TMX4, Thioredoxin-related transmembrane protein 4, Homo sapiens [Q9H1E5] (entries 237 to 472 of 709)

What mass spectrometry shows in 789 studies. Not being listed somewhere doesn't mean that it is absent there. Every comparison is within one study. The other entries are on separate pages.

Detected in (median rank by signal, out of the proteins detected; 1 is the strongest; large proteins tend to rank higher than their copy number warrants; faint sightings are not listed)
high-grade glioma	#2300 of 4600 (1 study)
iPSC-derived endothelial cells	#2700 of 6700 (1 study)
MelJuso cells	#2000 of 3400 (1 study)
rectal cancer	#2100 of 4000 (1 study)
AMO-1 cells	#2500 of 5300 (1 study)
WM239A cells	#2900 of 7200 (1 study)
MAST109 cells	#3200 of 8700 (1 study)
SK-N-BE(2) cells (Homo sapiens with Human alphaherpesvirus 3)	#2500 of 5600 (1 study)
OVSAHO cells	#2400 of 5000 (1 study)
IMR-90 cells	#2900 of 7500 (1 study)
cortical organoids	#2400 of 4900 (4 studies, 1400 to 3000)
LP-1 cells	#3100 of 8100 (1 study)
stem cell-derived cardiomyocyte aggregates	#2200 of 4000 (1 study)
left atrium	#2500 of 5300 (1 study)
mature monocyte-derived dendritic cells (Homo sapiens with human herpesvirus 1)	#2100 of 3800 (1 study)
iPSC-derived neural cells	#3100 of 8300 (1 study)
pluripotent stem cell-derived neurons	#2200 of 4100 (1 study)
Tig120 fibroblasts	#2000 of 3500 (1 study)
endothelial colony forming cells	#3200 of 8300 (1 study)
bone marrow stromal stem cells	#2100 of 3700 (1 study)
oral squamous cell carcinoma	#2300 of 4600 (1 study)
pancreatic stroma	#2500 of 5300 (1 study)
carotid atherosclerotic plaque	#2300 of 4400 (1 study)
HEK293T cells (Homo sapiens with Severe acute respiratory syndrome coronavirus 2)	#2500 of 5200 (1 study)
hESC-derived organoids	#2900 of 7200 (1 study)
coronary artery endothelial cells	#2000 of 3400 (2 studies, 1400 to 2700)
temporal lobe	#2100 of 3800 (1 study)
placenta barrier model	#2900 of 7000 (1 study)
MDA-MB-231 cells	#3100 of 8000 (6 studies, 2400 to 5900)
A549-ACE2 cells (Homo sapiens with Severe acute respiratory syndrome-related coronavirus)	#2700 of 5700 (1 study)
Huh7 cells (Homo sapiens with MERS coronavirus)	#2900 of 6900 (1 study)
CD34+ bone marrow cells	#2300 of 4100 (1 study)
proximal tubular epithelial cells	#2800 of 6400 (1 study)
umbilical vein endothelial cells	#2700 of 5900 (3 studies, 2700 to 3100)
glioma stem cells	#3000 of 7000 (3 studies, 2200 to 3000)
urinary bladder	#2400 of 4600 (1 study)
LN-229 cells	#1900 of 2900 (1 study)
valve interstitial cells	#3100 of 7600 (1 study)
OCI-AML3 cells	#2400 of 4300 (3 studies, 2300 to 3900)
PC-3 cells	#2900 of 6600 (8 studies, middle half 2600 to 3400)
cultured cancer cells	#3300 of 8300 (1 study)
DKFZ-BT66 cells	#2700 of 5700 (1 study)
KCNR cells	#3400 of 8700 (1 study)
CaOV3 cells	#2600 of 5000 (1 study)
hippocampal graft (Homo sapiens with Mus musculus)	#3200 of 7600 (1 study)
SF188 cells	#1900 of 2800 (1 study)
myotubes	#2500 of 4800 (1 study)
SCC61 cells	#2100 of 3300 (1 study)
monocyte-derived mature dendritic cells	#2300 of 3900 (1 study)
lung tumor	#2500 of 4700 (5 studies, 1900 to 4600)
induced regulatory T cells	#2200 of 3500 (1 study)
HepG2 cells	#3100 of 7200 (15 studies, middle half 2400 to 3200)
entorhinal cortex	#2500 of 4800 (1 study)
A549 cells	#3200 of 7400 (15 studies, middle half 2700 to 3900)
dermal lymphatic endothelial cells	#2500 of 4600 (1 study)
OPM-2 cells	#3300 of 8100 (1 study)
SU.86.86 cells	#3300 of 7900 (1 study)
skeletal muscle myotubes	#2200 of 3600 (1 study)
cancer-associated fibroblasts	#3000 of 6700 (2 studies, 2400 to 3700)
colon submucosa/wall	#2000 of 3000 (1 study)
SW480 cells	#3200 of 7400 (6 studies, 2300 to 5500)
monocyte-derived mature dendritic cells (Homo sapiens with Human alphaherpesvirus 2)	#2300 of 3900 (1 study)
prefrontal cortex	#2700 of 5000 (2 studies, 1000 to 4300)
A549-ACE2 cells	#2800 of 5700 (1 study)
right atrium	#2700 of 5200 (2 studies, 2500 to 3000)
SK-MEL-147 cells	#3400 of 8000 (1 study)
SK-MEL-239 cells	#2600 of 4700 (1 study)
GAMG cells	#3200 of 7000 (2 studies, 2800 to 3600)
organotypic epidermis	#3100 of 6700 (1 study)
patient-derived glioblastoma cells	#2400 of 4100 (1 study)
CuFi-5 cells	#2300 of 3700 (1 study)
foreskin fibroblasts	#2900 of 5800 (2 studies, 1200 to 4600)
kidney tubules	#2700 of 5000 (1 study)
NCI-H1975 cells	#3400 of 7900 (1 study)
liver	#2700 of 4900 (14 studies, middle half 2300 to 2900)
lung	#2900 of 5800 (5 studies, 1500 to 4400)
HFFF-TERT fibroblasts (Homo sapiens with human cytomegalovirus)	#2900 of 5800 (1 study)
HL-60 cells	#2900 of 5500 (2 studies, 2700 to 3100)
neural progenitor cells	#3100 of 6500 (2 studies, 2700 to 3500)
Huh7 cells	#3300 of 7500 (8 studies, middle half 2800 to 3800)
CA1 region of hippocampus	#2800 of 5300 (1 study)
nasal mucosa	#2500 of 4000 (1 study)
HT-1080 cells	#3500 of 8200 (3 studies, 3000 to 3700)
PSN1 cells	#3700 of 8900 (1 study)
ovarian carcinoma	#2600 of 4400 (1 study)
MDA-MB-415 cells	#2500 of 4000 (1 study)
cervical squamous cell carcinoma cells	#3100 of 6300 (1 study)
MV4-11 cells	#3600 of 8400 (2 studies, 2500 to 4700)
OMM2.5 cells	#2300 of 3400 (1 study)
SK-N-SH cells (Homo sapiens with West Nile virus)	#2200 of 3200 (1 study)
HFF cells infected with parasites (Toxoplasma gondii with Homo sapiens)	#2500 of 4000 (1 study)
perirhinal cortex	#2800 of 4900 (1 study)
esophagus	#2300 of 3400 (3 studies, 780 to 3800)
RS4;11 cells	#3000 of 5800 (1 study)
A549 cells (Homo sapiens with Human adenovirus C serotype 5)	#3000 of 5600 (1 study)
IGROV1 cells	#2900 of 5200 (1 study)
colon	#2600 of 4400 (3 studies, 1600 to 3900)
SUM159PT cells	#3100 of 6000 (4 studies, 2400 to 3700)
EGI-1 cells	#3000 of 5800 (1 study)
skin-derived mast cells	#2600 of 4100 (1 study)
blood platelets	#2600 of 4100 (1 study)
HAP1 cells	#3400 of 7100 (7 studies, 1600 to 4600)
hippocampus	#2900 of 5000 (2 studies, 2800 to 2900)
A549 cells (Homo sapiens with Influenza A virus)	#3800 of 8800 (2 studies, 3500 to 4000)
acute myeloid leukemia cells	#2700 of 4300 (1 study)
coronary artery smooth muscle cells	#2500 of 3800 (1 study)
HEK293T cells	#3200 of 6300 (23 studies, middle half 2500 to 3700)
MCF-7 cells	#3500 of 7600 (10 studies, middle half 2800 to 4600)
ME-1 cells	#3100 of 5800 (1 study)
SK-N-BE(2)-C cells	#2800 of 4700 (1 study)
HSMM-C3 cells	#2600 of 4100 (1 study)
KYSE-270 cells	#3700 of 8300 (1 study)
MM.1S cells	#3300 of 6400 (4 studies, 2400 to 4900)
THP-1 cells	#3200 of 5900 (4 studies, 2500 to 4000)
microglia	#3500 of 7200 (1 study)
keratinocytes	#2700 of 4500 (2 studies, 2500 to 3000)
iPSC-derived neuronal cells	#3600 of 7600 (1 study)
colorectal cancer organoids	#3300 of 6400 (1 study)
K029A cells	#3300 of 6300 (1 study)
midbrain organoids	#2800 of 4400 (2 studies, 1300 to 4200)
Jurkat cells	#3600 of 7500 (7 studies, 2500 to 4200)
retinal pigment epithelium	#3500 of 7100 (1 study)
hepatocyte spheroids	#2500 of 3700 (1 study)
brain microvascular endothelial cells	#3000 of 5100 (4 studies, 2600 to 3600)
pericytes (Homo sapiens with Human immunodeficiency virus 1 with Severe acute respiratory syndrome coronavirus 2)	#3400 of 6500 (1 study)
astrocytes (Homo sapiens with Human immunodeficiency virus 1 with Severe acute respiratory syndrome coronavirus 2)	#3100 of 5600 (1 study)
PNT1A cells	#3100 of 5300 (1 study)
liver spheroids	#3200 of 5900 (1 study)
bone marrow mesenchymal stem cells	#2700 of 4000 (1 study)
A673 cells	#3300 of 5900 (2 studies, 3000 to 3500)
pericytes (Homo sapiens with Severe acute respiratory syndrome coronavirus 2)	#3400 of 6500 (1 study)
jejunal enterocytes	#3400 of 6200 (1 study)
pancreatic tumor	#3900 of 8200 (2 studies, 2200 to 5500)
Capan-2 cells	#3000 of 4900 (1 study)
VCaP cells	#3400 of 6300 (2 studies, 2700 to 4000)
BLM cells	#3800 of 7700 (1 study)
bladder cancer cell lines	#3000 of 4900 (1 study)
K562 cells	#3600 of 7100 (12 studies, middle half 3100 to 4800)
mesangial cells	#3600 of 6800 (1 study)
A549 cells (Homo sapiens with Influenza B virus)	#3100 of 5300 (1 study)
astrocytes	#3000 of 4800 (2 studies, 2500 to 3400)
MEG-01 cells	#3700 of 7400 (1 study)
SW1463 cells	#4000 of 8600 (1 study)
pancreatic duct-like organoids	#2800 of 4200 (1 study)
H1299 cells	#3800 of 7500 (2 studies, 3500 to 4000)
endothelial cells	#2900 of 4300 (1 study)
Huh7 xenograft tumor (Homo sapiens with Mus musculus)	#2900 of 4400 (1 study)
N/TERT-1 keratinocytes	#3600 of 6900 (1 study)
GP2d cells	#3400 of 6200 (1 study)
induced pluripotent stem cells	#3900 of 7900 (10 studies, middle half 3200 to 5500)
induced neurons	#3500 of 6400 (5 studies, 1300 to 4000)
U937 cells	#3300 of 5700 (4 studies, 2400 to 4300)
HEK293 Flp-In cells	#4000 of 8400 (1 study)
astrocytes (Homo sapiens with Severe acute respiratory syndrome coronavirus 2)	#3300 of 5600 (1 study)
pericytes	#3600 of 6500 (1 study)
HPNE cells	#3100 of 4900 (1 study)
stem cell-derived islets	#3000 of 4700 (1 study)
T-ALL cells	#3800 of 7500 (1 study)
RPE1 cells	#3200 of 5100 (2 studies, 2900 to 3400)
SK-MEL-28 cells	#3700 of 7000 (2 studies, 1700 to 5700)
iPSC-derived microglia	#3600 of 6700 (2 studies, 3300 to 4000)
NALM-6 cells	#4000 of 8100 (1 study)
BT40 cells	#3100 of 4600 (1 study)
OVCAR-8 cells	#3500 of 6000 (1 study)
HD-MB03 cells	#3000 of 4300 (2 studies, 2500 to 3500)
HaCaT cells	#4300 of 9000 (2 studies, 3600 to 5000)
mammary xenograft tumor (Homo sapiens with Mus musculus)	#4100 of 8300 (1 study)
LS174T cells	#3500 of 6000 (1 study)
NB4 cells	#3500 of 6000 (1 study)
HBEC3-KT cells	#3100 of 4600 (1 study)
melanoma	#3900 of 7300 (3 studies, 1700 to 4100)
H441 cells	#4000 of 7700 (2 studies, 4000 to 4100)
kidney cortex	#3600 of 6200 (1 study)
prostate cancer cells	#4200 of 8400 (2 studies, 3600 to 4800)
OCI-AML2 cells	#3300 of 5200 (2 studies, 2800 to 3900)
HT-29 cells	#4500 of 9400 (2 studies, 4300 to 4700)
TIG-3 cells	#3800 of 6700 (1 study)
tonsil	#3300 of 5000 (1 study)
A2780 cells	#3700 of 6300 (2 studies, 3100 to 4200)
hTERT RPE-1 cells	#4100 of 7800 (2 studies, 3900 to 4200)
patient-derived tumoroids	#3800 of 6600 (1 study)
T-47D cells	#3200 of 4700 (2 studies, 2400 to 4100)
colon goblet cells	#3900 of 6800 (1 study)
bronchial epithelial cells	#3200 of 4600 (2 studies, 2600 to 3800)
22Rv1 cells	#3600 of 6000 (3 studies, 3000 to 4200)
trophectoderm-like cells	#4400 of 8600 (1 study)
Calu-3 cells	#4100 of 7400 (2 studies, 3900 to 4200)
Ewing sarcoma xenograft tumors (Homo sapiens with Mus musculus)	#3500 of 5600 (1 study)
MM6 cells	#3700 of 5900 (1 study)
OV231 cells	#4000 of 7200 (1 study)
QBI-293 cells	#4000 of 7000 (1 study)
colon organoids	#4100 of 7500 (1 study)
DKFZ-BT40 cells	#3600 of 5600 (1 study)
HEL cells	#3500 of 5500 (1 study)
lymphoma cell lines	#4600 of 9100 (1 study)
Ramos cells	#3900 of 6700 (2 studies, 3800 to 4000)
AGS cells	#3500 of 5300 (3 studies, 3400 to 4600)
Mono-Mac-6 cells	#3700 of 6000 (1 study)
Burkitt lymphoma tumor	#3400 of 4900 (1 study)
SW620 cells	#4000 of 6700 (4 studies, 1500 to 5200)
CD34+ hematopoietic stem/progenitor cells	#4100 of 7000 (1 study)
head and neck squamous cell carcinoma tumor	#4700 of 9200 (1 study)
HCT-15 cells	#3700 of 5900 (2 studies)
H4 cells	#3500 of 5100 (1 study)
NCI-H292 cells	#3800 of 6000 (1 study)
MEL202 R625G-DEG cells	#4400 of 7900 (1 study)
Calu-3 cells (Homo sapiens with Severe acute respiratory syndrome coronavirus 2)	#4200 of 7400 (4 studies, 2500 to 4900)
jejunal enteroids	#4100 of 6700 (1 study)
jejunal mucosa	#4000 of 6400 (1 study)
GSC456 glioblastoma stem cells	#4200 of 7000 (1 study)
MIA PaCa-2 cells	#3900 of 6100 (5 studies, 2800 to 4800)
tumor	#4000 of 6200 (1 study)
Panc-1 cells	#4200 of 6800 (4 studies, 3200 to 4800)
MCF7 and T47D cells	#4400 of 7400 (1 study)
BJ-5ta cells	#4100 of 6400 (1 study)
U2OS cells	#4400 of 7400 (7 studies, 1800 to 5700)
Huh7 cells (Homo sapiens with Severe acute respiratory syndrome coronavirus 2)	#4400 of 7600 (1 study)
SEM cells	#4600 of 8100 (1 study)
iPSC-derived midbrain progenitor cells	#4200 of 6700 (1 study)
low-grade serous ovarian carcinoma cell lines	#3800 of 5500 (1 study)
MDA-MB-468 cells	#3800 of 5600 (1 study)
kidney tubulointerstitium	#4200 of 6800 (1 study)
LS1034 cells	#4600 of 7900 (1 study)
JeKo-1 cells	#3800 of 5500 (1 study)
HUVEC-CS cells	#4000 of 5900 (1 study)
SKOV3-IP1 cells	#4100 of 6300 (1 study)
differentiated neural progenitor cells	#4000 of 5900 (1 study)
LS180 cells	#5400 of 11000 (1 study)
A549 cells (Homo sapiens with Simian adenovirus Y25 with Severe acute respiratory syndrome coronavirus 2)	#4200 of 6400 (1 study)
Huh7 cells (Homo sapiens with SARS coronavirus)	#4200 of 6500 (1 study)
ML-2 cells	#4000 of 5800 (1 study)
U1 cells (Homo sapiens with Human immunodeficiency virus 1)	#4200 of 6400 (1 study)
SET-2 cells	#4000 of 5900 (1 study)
HFFF-TERT fibroblasts (Homo sapiens with Human betaherpesvirus 5)	#4400 of 7000 (2 studies, 3500 to 5300)
BT-20 cells	#4100 of 6000 (2 studies, 2700 to 5500)
Ishikawa cells	#4300 of 6800 (1 study)